# APZ42_027246, Saccharopine dehydrogenase oxidoreductase in Daphnia magna

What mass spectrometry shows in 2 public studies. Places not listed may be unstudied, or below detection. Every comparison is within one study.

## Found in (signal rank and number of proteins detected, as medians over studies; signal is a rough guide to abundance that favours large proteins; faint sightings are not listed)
- gut: #530 of 5000 (1 study)
- whole body: #960 of 4400 (1 study)
- whole organism: #770 of 2300 (1 study)